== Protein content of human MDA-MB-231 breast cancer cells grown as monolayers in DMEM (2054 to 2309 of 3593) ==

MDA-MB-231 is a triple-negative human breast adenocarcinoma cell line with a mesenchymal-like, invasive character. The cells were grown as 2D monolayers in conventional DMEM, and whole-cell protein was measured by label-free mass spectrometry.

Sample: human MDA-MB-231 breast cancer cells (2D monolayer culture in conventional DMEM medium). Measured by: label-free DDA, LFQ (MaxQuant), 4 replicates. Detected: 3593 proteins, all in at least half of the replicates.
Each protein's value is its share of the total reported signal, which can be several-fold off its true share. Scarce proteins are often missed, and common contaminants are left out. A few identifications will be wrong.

2054. ALDH16A1 (Aldehyde dehydrogenase family 16 member A1) | 42 ppm
2055. PGP (Glycerol-3-phosphate phosphatase) | 42 ppm
2056. AGL (Glycogen debranching enzyme) | 42 ppm
2057. LRPAP1 (Alpha-2-macroglobulin receptor-associated protein) | 42 ppm
2058. RAI14 (Ankycorbin) | 42 ppm
2059. BCAT2 (Branched-chain-amino-acid aminotransferase, mitochondrial) | 42 ppm
2060. FRMD6 (FERM domain-containing protein 6) | 42 ppm
2061. GBP2 (Guanylate-binding protein 2) | 42 ppm
2062. MAPRE2 (Microtubule-associated protein RP/EB family member 2) | 42 ppm
2063. SEH1L (Nucleoporin SEH1) | 42 ppm
2064. ALG1 (Chitobiosyldiphosphodolichol beta-mannosyltransferase) | 42 ppm, seen in 3 of 4
2065. GID8 (Glucose-induced degradation protein 8 homolog) | 42 ppm
2066. PELO (Protein pelota homolog) | 42 ppm
2067. PRKAG1 (5'-AMP-activated protein kinase subunit gamma-1) | 42 ppm
2068. MKI67 (Proliferation marker protein Ki-67) | 42 ppm
2069. RPL7L1 (Ribosomal protein uL30-like) | 42 ppm
2070. PLOD3 (Multifunctional procollagen lysine hydroxylase and glycosyltransferase LH3) | 42 ppm
2071. VAV2 (Guanine nucleotide exchange factor VAV2) | 42 ppm
2072. UBE2C (Ubiquitin-conjugating enzyme E2 C) | 42 ppm
2073. PKN2 (Serine/threonine-protein kinase N2) | 42 ppm
2074. COASY (Bifunctional coenzyme A synthase) | 42 ppm
2075. STX5 (Syntaxin-5) | 41 ppm
2076. YIPF3 (Protein YIPF3) | 41 ppm, seen in 3 of 4
2077. NDUFS8 (NADH dehydrogenase [ubiquinone] iron-sulfur protein 8, mitochondrial) | 41 ppm
2078. HIP1R (Huntingtin-interacting protein 1-related protein) | 41 ppm
2079. THOC3 (THO complex subunit 3) | 41 ppm
2080. YBX3 (Y-box-binding protein 3) | 41 ppm
2081. FAM98A (Protein FAM98A) | 41 ppm
2082. ARFGAP1 (ADP-ribosylation factor GTPase-activating protein 1) | 41 ppm
2083. CST4 (Cystatin-S) | 41 ppm
2084. SUPT5H (Transcription elongation factor SPT5) | 41 ppm
2085. SRRM1 (Serine/arginine repetitive matrix protein 1) | 41 ppm
2086. UAP1L1 (UDP-N-acetylhexosamine pyrophosphorylase-like protein 1) | 41 ppm
2087. SDC1 (Syndecan-1) | 41 ppm
2088. ACSL5 (Long-chain-fatty-acid--CoA ligase 5) | 41 ppm
2089. ATP6V1H (V-type proton ATPase subunit H) | 41 ppm
2090. Ik (Protein Red) | 41 ppm
2091. CPSF7 (Cleavage and polyadenylation specificity factor subunit 7) | 41 ppm
2092. OGT (UDP-N-acetylglucosamine--peptide N-acetylglucosaminyltransferase 110 kDa subunit) | 41 ppm
2093. MYO1B (Unconventional myosin-Ib) | 41 ppm
2094. NIPSNAP1 (Protein NipSnap homolog 1) | 41 ppm
2095. CLPTM1L (Lipid scramblase CLPTM1L) | 41 ppm
2096. PDS5A (Sister chromatid cohesion protein PDS5 homolog A) | 41 ppm
2097. OGA (Protein O-GlcNAcase) | 41 ppm
2098. GSDMD (Gasdermin-D) | 41 ppm
2099. TMEM59 (Transmembrane protein 59) | 41 ppm
2100. CPD (Carboxypeptidase D) | 41 ppm
2101. RGS10 (Regulator of G-protein signaling 10) | 41 ppm
2102. TRIR (Telomerase RNA component interacting RNase) | 41 ppm, seen in 3 of 4
2103. EPB41L2 (Band 4.1-like protein 2) | 41 ppm
2104. CHLSN (Protein cholesin) | 41 ppm
2105. KGD4 (Alpha-ketoglutarate dehydrogenase component 4) | 41 ppm
2106. CPT1A (Carnitine O-palmitoyltransferase 1, liver isoform) | 40 ppm
2107. NCAPH (Condensin complex subunit 2) | 40 ppm
2108. VPS37B (Vacuolar protein sorting-associated protein 37B) | 40 ppm, seen in 3 of 4
2109. AKAP8L (A-kinase anchor protein 8-like) | 40 ppm
2110. MPI (Mannose-6-phosphate isomerase) | 40 ppm
2111. UBL5 (Ubiquitin-like protein 5) | 40 ppm
2112. SART1 (U4/U6.U5 tri-snRNP-associated protein 1) | 40 ppm
2113. ATXN10 (Ataxin-10) | 40 ppm
2114. SRPRA (Signal recognition particle receptor subunit alpha) | 40 ppm
2115. MARCHF5 (E3 ubiquitin-protein ligase MARCHF5) | 40 ppm
2116. EIF2AK2 (Interferon-induced, double-stranded RNA-activated protein kinase) | 40 ppm
2117. OVCA2 (Esterase OVCA2) | 40 ppm
2118. AMPD2 (AMP deaminase 2) | 40 ppm
2119. MCM6 (DNA replication licensing factor MCM6) | 40 ppm
2120. CIAO1 (Probable cytosolic iron-sulfur protein assembly protein CIAO1) | 40 ppm
2121. CORO7 (Coronin-7) | 40 ppm
2122. WDR44 (WD repeat-containing protein 44) | 40 ppm
2123. IST1 (IST1 homolog) | 40 ppm
2124. C11orf68 (UPF0696 protein C11orf68) | 40 ppm
2125. MCCC1 (Methylcrotonoyl-CoA carboxylase subunit alpha, mitochondrial) | 40 ppm
2126. HCCS (Holocytochrome c-type synthase) | 40 ppm
2127. MCMBP (Mini-chromosome maintenance complex-binding protein) | 40 ppm
2128. BACC1 (BPTF-associated chromatin complex component 1) | 40 ppm
2129. CD46 (Membrane cofactor protein) | 40 ppm
2130. RRAGC/RRAGD (Ras-related GTP-binding protein C) | 39 ppm
2131. ZFPL1 (Zinc finger protein-like 1) | 39 ppm
2132. GLTP (Glycolipid transfer protein) | 39 ppm
2133. CLGN (Calmegin) | 39 ppm
2134. FIP1L1 (Pre-mRNA 3'-end-processing factor FIP1) | 39 ppm
2135. PIGS (GPI-anchor transamidase component PIGS) | 39 ppm
2136. CYP1B1 (Cytochrome P450 1B1) | 39 ppm
2137. POLR2B (DNA-directed RNA polymerase II subunit RPB2) | 39 ppm
2138. ERBIN (Erbin) | 39 ppm
2139. WDR82 (WD repeat-containing protein 82) | 39 ppm
2140. ARHGAP17 (Rho GTPase-activating protein 17) | 39 ppm
2141. EIF2B4 (Translation initiation factor eIF2B subunit delta) | 39 ppm
2142. ARAP1 (Arf-GAP with Rho-GAP domain, ANK repeat and PH domain-containing protein 1) | 39 ppm
2143. EBNA1BP2 (Probable rRNA-processing protein EBP2) | 39 ppm
2144. FHL3 (Four and a half LIM domains protein 3) | 39 ppm
2145. UBE2O ((E3-independent) E2 ubiquitin-conjugating enzyme) | 39 ppm
2146. SLC25A22 (Mitochondrial glutamate carrier 1) | 39 ppm
2147. ADPRS (ADP-ribosylhydrolase ARH3) | 39 ppm
2148. VANGL1 (Vang-like protein 1) | 39 ppm
2149. FAM162A (Protein FAM162A) | 39 ppm
2150. CCN2 (CCN family member 2) | 39 ppm
2151. SCYL1 (N-terminal kinase-like protein) | 39 ppm
2152. VPS4B (Vacuolar protein sorting-associated protein 4B) | 39 ppm
2153. PLRG1 (Pleiotropic regulator 1) | 39 ppm
2154. GLRX5 (Glutaredoxin-related protein 5, mitochondrial) | 39 ppm
2155. RAB23 (Ras-related protein Rab-23) | 39 ppm
2156. MRPL39 (Large ribosomal subunit protein mL39) | 39 ppm
2157. CISD1 (CDGSH iron-sulfur domain-containing protein 1) | 39 ppm
2158. MIA3 (Transport and Golgi organization protein 1 homolog) | 39 ppm
2159. NFS1 (Cysteine desulfurase) | 38 ppm
2160. TOP2B (DNA topoisomerase 2-beta) | 38 ppm
2161. FAH (Fumarylacetoacetase) | 38 ppm
2162. CLPP (ATP-dependent Clp protease proteolytic subunit, mitochondrial) | 38 ppm
2163. P4HA2 (Prolyl 4-hydroxylase subunit alpha-2) | 38 ppm
2164. RRM1 (Ribonucleoside-diphosphate reductase large subunit) | 38 ppm
2165. TGFB1I1 (Transforming growth factor beta-1-induced transcript 1 protein) | 38 ppm
2166. GCSH (Glycine cleavage system H protein, mitochondrial) | 38 ppm
2167. VKORC1L1 (Vitamin K epoxide reductase complex subunit 1-like protein 1) | 38 ppm
2168. TCEA1 (Transcription elongation factor A protein 1) | 38 ppm
2169. PPCS (Phosphopantothenate--cysteine ligase) | 38 ppm
2170. PRKCI (Protein kinase C iota type) | 38 ppm
2171. ERG28 (Ergosterol biosynthetic protein 28 homolog) | 38 ppm
2172. TACO1 (Translational activator of cytochrome c oxidase 1) | 38 ppm
2173. HTRA1 (Serine protease HTRA1) | 38 ppm
2174. TAPBP (Tapasin) | 38 ppm
2175. MYO18A (Unconventional myosin-XVIIIa) | 38 ppm
2176. TRIP6 (Thyroid receptor-interacting protein 6) | 38 ppm
2177. NUB1 (NEDD8 ultimate buster 1) | 38 ppm
2178. NIP7 (60S ribosome subunit biogenesis protein NIP7 homolog) | 38 ppm
2179. NDUFV1 (NADH dehydrogenase [ubiquinone] flavoprotein 1, mitochondrial) | 38 ppm
2180. STUB1 (E3 ubiquitin-protein ligase CHIP) | 38 ppm
2181. RBM12 (RNA-binding protein 12) | 38 ppm
2182. GHITM (Growth hormone-inducible transmembrane protein) | 38 ppm
2183. TNC (Tenascin) | 38 ppm
2184. ACOT13 (Acyl-coenzyme A thioesterase 13) | 38 ppm
2185. NECTIN2 (Nectin-2) | 37 ppm
2186. RAD21 (Double-strand-break repair protein rad21 homolog) | 37 ppm
2187. SUCLA2 (Succinate--CoA ligase [ADP-forming] subunit beta, mitochondrial) | 37 ppm
2188. LIG1 (DNA ligase 1) | 37 ppm
2189. GALNT2 (Polypeptide N-acetylgalactosaminyltransferase 2) | 37 ppm
2190. PRRC2C (Protein PRRC2C) | 37 ppm
2191. EXOSC3 (Exosome complex component RRP40) | 37 ppm
2192. USP15 (Ubiquitin carboxyl-terminal hydrolase 15) | 37 ppm
2193. ASAH1 (Acid ceramidase) | 37 ppm
2194. PWP1 (Periodic tryptophan protein 1 homolog) | 37 ppm
2195. ENDOD1 (Endonuclease domain-containing 1 protein) | 37 ppm
2196. PRAF2 (PRA1 family protein 2) | 37 ppm
2197. MAP7D1 (MAP7 domain-containing protein 1) | 37 ppm
2198. PNN (Pinin) | 37 ppm
2199. AGPAT1 (1-acyl-sn-glycerol-3-phosphate acyltransferase alpha) | 37 ppm
2200. TMX2 (Thioredoxin-related transmembrane protein 2) | 37 ppm
2201. ATL2 (Atlastin-2) | 37 ppm
2202. IGF2BP2 (Insulin-like growth factor 2 mRNA-binding protein 2) | 37 ppm
2203. CTSC (Dipeptidyl peptidase 1) | 37 ppm
2204. STX6 (Syntaxin-6) | 37 ppm
2205. PHF5A (PHD finger-like domain-containing protein 5A) | 37 ppm
2206. OARD1 (ADP-ribose glycohydrolase OARD1) | 37 ppm
2207. HAGH (Hydroxyacylglutathione hydrolase, mitochondrial) | 37 ppm
2208. DRAP1 (Dr1-associated corepressor) | 37 ppm
2209. SHMT1 (Serine hydroxymethyltransferase, cytosolic) | 37 ppm
2210. SMAD3 (Mothers against decapentaplegic homolog 3) | 37 ppm
2211. COG6 (Conserved oligomeric Golgi complex subunit 6) | 37 ppm
2212. NUP37 (Nucleoporin Nup37) | 37 ppm
2213. PCNP (PEST proteolytic signal-containing nuclear protein) | 37 ppm
2214. BCAR1 (Breast cancer anti-estrogen resistance protein 1) | 37 ppm
2215. FKBP5 (Peptidyl-prolyl cis-trans isomerase FKBP5) | 36 ppm
2216. ACAD9 (Complex I assembly factor ACAD9, mitochondrial) | 36 ppm
2217. DIS3 (Exosome complex exonuclease RRP44) | 36 ppm
2218. ELAC2 (Zinc phosphodiesterase ELAC protein 2) | 36 ppm
2219. TIGAR (Fructose-2,6-bisphosphatase TIGAR) | 36 ppm, seen in 3 of 4
2220. ADAM10 (Disintegrin and metalloproteinase domain-containing protein 10) | 36 ppm
2221. UFC1 (Ubiquitin-fold modifier-conjugating enzyme 1) | 36 ppm
2222. STXBP1 (Syntaxin-binding protein 1) | 36 ppm
2223. VRK1 (Serine/threonine-protein kinase VRK1) | 36 ppm
2224. AFAP1L2 (Actin filament-associated protein 1-like 2) | 36 ppm
2225. CTNNBL1 (Beta-catenin-like protein 1) | 36 ppm
2226. KPNA1 (Importin subunit alpha-5) | 36 ppm
2227. DERA (Deoxyribose-phosphate aldolase) | 36 ppm
2228. CGAS (Cyclic GMP-AMP synthase) | 36 ppm
2229. STRN4 (Striatin-4) | 36 ppm
2230. CDK5 (Cyclin-dependent kinase 5) | 36 ppm
2231. DHRS7B (Dehydrogenase/reductase SDR family member 7B) | 36 ppm
2232. LAMTOR3 (Ragulator complex protein LAMTOR3) | 36 ppm, seen in 3 of 4
2233. LARP4 (La-related protein 4) | 36 ppm
2234. TBXAS1 (Thromboxane-A synthase) | 36 ppm
2235. SDSL (Serine dehydratase-like) | 36 ppm
2236. TACC1 (Transforming acidic coiled-coil-containing protein 1) | 36 ppm
2237. MRPL2 (Large ribosomal subunit protein uL2m) | 36 ppm
2238. LACTB (Serine beta-lactamase-like protein LACTB, mitochondrial) | 36 ppm
2239. RAP1A (Ras-related protein Rap-1A) | 36 ppm, seen in 2 of 4
2240. NCLN (BOS complex subunit NCLN) | 36 ppm
2241. PPM1A (Protein phosphatase 1A) | 36 ppm
2242. NDUFAF2 (NADH dehydrogenase [ubiquinone] 1 alpha subcomplex assembly factor 2) | 36 ppm
2243. DNPEP (Aspartyl aminopeptidase) | 36 ppm
2244. PRPF3 (U4/U6 small nuclear ribonucleoprotein Prp3) | 36 ppm
2245. NUP98 (Nuclear pore complex protein Nup98-Nup96) | 35 ppm
2246. TK1 (Thymidine kinase, cytosolic) | 35 ppm
2247. SEC24A (Protein transport protein Sec24A) | 35 ppm
2248. RABGAP1 (Rab GTPase-activating protein 1) | 35 ppm
2249. NDUFS5 (NADH dehydrogenase [ubiquinone] iron-sulfur protein 5) | 35 ppm
2250. PTPN12 (Tyrosine-protein phosphatase non-receptor type 12) | 35 ppm
2251. ADISSP (Adipose-secreted signaling protein) | 35 ppm
2252. TIMM23/TIMM23B (Mitochondrial import inner membrane translocase subunit Tim23) | 35 ppm
2253. DHFR (Dihydrofolate reductase) | 35 ppm
2254. MRE11 (Double-strand break repair protein MRE11) | 35 ppm
2255. DOCK7 (Dedicator of cytokinesis protein 7) | 35 ppm
2256. ARHGAP5 (Rho GTPase-activating protein 5) | 35 ppm
2257. CIAO2B (Cytosolic iron-sulfur assembly component 2B) | 35 ppm
2258. CARM1 (Histone-arginine methyltransferase CARM1) | 35 ppm
2259. ATXN2L (Ataxin-2-like protein) | 35 ppm
2260. YLPM1 (YLP motif-containing protein 1) | 35 ppm
2261. MAPKAPK2 (MAP kinase-activated protein kinase 2) | 35 ppm
2262. CHP1 (Calcineurin B homologous protein 1) | 35 ppm
2263. PYCR3 (Pyrroline-5-carboxylate reductase 3) | 35 ppm
2264. PEX19 (Peroxisomal biogenesis factor 19) | 35 ppm
2265. PSIP1 (PC4 and SFRS1-interacting protein) | 35 ppm, seen in 3 of 4
2266. COPS7B (COP9 signalosome complex subunit 7b) | 35 ppm
2267. EMC2 (ER membrane protein complex subunit 2) | 35 ppm
2268. TSPAN14 (Tetraspanin-14) | 35 ppm
2269. GOLGB1 (Golgin subfamily B member 1) | 35 ppm
2270. TMEM126A (Transmembrane protein 126A) | 34 ppm
2271. SEC63 (Translocation protein SEC63 homolog) | 34 ppm
2272. SNX1 (Sorting nexin-1) | 34 ppm
2273. MELTF (Melanotransferrin) | 34 ppm
2274. PDCD4 (Programmed cell death protein 4) | 34 ppm
2275. RMDN1 (Regulator of microtubule dynamics protein 1) | 34 ppm
2276. NUP54 (Nucleoporin p54) | 34 ppm
2277. EPS15L1 (Epidermal growth factor receptor substrate 15-like 1) | 34 ppm
2278. NIFK (MKI67 FHA domain-interacting nucleolar phosphoprotein) | 34 ppm
2279. OSGEP (tRNA N6-adenosine threonylcarbamoyltransferase) | 34 ppm
2280. TBCC (Tubulin-specific chaperone C) | 34 ppm
2281. MTREX (Exosome RNA helicase MTR4) | 34 ppm
2282. TBL1XR1 (F-box-like/WD repeat-containing protein TBL1XR1) | 34 ppm
2283. FUT8 (Alpha-(1,6)-fucosyltransferase) | 34 ppm
2284. LUC7L (Putative RNA-binding protein Luc7-like 1) | 34 ppm
2285. AGTRAP (Type-1 angiotensin II receptor-associated protein) | 34 ppm
2286. CCDC22 (Coiled-coil domain-containing protein 22) | 34 ppm
2287. BAZ1B (Tyrosine-protein kinase BAZ1B) | 34 ppm
2288. QSOX1 (Sulfhydryl oxidase 1) | 34 ppm
2289. MRPS31 (Small ribosomal subunit protein mS31) | 34 ppm
2290. IPO11 (Importin-11) | 34 ppm
2291. IMPDH1 (Inosine-5'-monophosphate dehydrogenase 1) | 34 ppm
2292. IGBP1 (Immunoglobulin-binding protein 1) | 34 ppm
2293. DFFA (DNA fragmentation factor subunit alpha) | 34 ppm
2294. DNMBP (Dynamin-binding protein) | 34 ppm
2295. ABI1 (Abl interactor 1) | 34 ppm
2296. ECHDC1 (Ethylmalonyl-CoA decarboxylase) | 34 ppm
2297. PQBP1 (Polyglutamine-binding protein 1) | 34 ppm
2298. NDUFA2 (NADH dehydrogenase [ubiquinone] 1 alpha subcomplex subunit 2) | 34 ppm
2299. SPC24 (Kinetochore protein Spc24) | 34 ppm
2300. PHC2 (Polyhomeotic-like protein 2) | 34 ppm
2301. LANCL1 (Glutathione S-transferase LANCL1) | 34 ppm
2302. RRAGA/RRAGB (Ras-related GTP-binding protein A) | 34 ppm
2303. PXK (PX domain-containing protein kinase-like protein) | 34 ppm, seen in 3 of 4
2304. PTPN23 (Tyrosine-protein phosphatase non-receptor type 23) | 34 ppm
2305. ELP1 (Elongator complex protein 1) | 34 ppm
2306. COMMD9 (COMM domain-containing protein 9) | 33 ppm
2307. PI4K2A (Phosphatidylinositol 4-kinase type 2-alpha) | 33 ppm
2308. WDR12 (Ribosome biogenesis protein WDR12) | 33 ppm
2309. NUFIP2 (FMR1-interacting protein NUFIP2) | 33 ppm